# ycgN (UPF0260 protein YcgN) in Escherichia coli [P0A8L5]

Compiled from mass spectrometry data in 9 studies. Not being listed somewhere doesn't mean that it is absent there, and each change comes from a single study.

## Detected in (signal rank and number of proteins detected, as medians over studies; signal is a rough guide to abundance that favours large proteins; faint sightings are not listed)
* biofilm [#1100 of 2500 (1 study)]
* cultured cells [#1300 of 2200 (7 studies, 820 to 1700)]

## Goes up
* Escherichia coli K-12 MG1655 cultures; lon E240K suppressor vs rnpA49 parent, both at 30 C: 1.8-fold (n=2)
* Escherichia coli K-12 MG1655 cultures; lon E240K suppressor vs rnpA49 parent, both at 40 C: 4.8-fold (n=2)
* Escherichia coli K-12 MG1655 cultures; 5x rnpA49 amplification vs rnpA49 parent, both at 40 C: 3.6-fold (n=2)

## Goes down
* Escherichia coli BW25113 cells grown in Mueller Hinton broth, stationary phase; tolC ybjP double deletion vs wild type, stationary phase: 1.8-fold (n=3)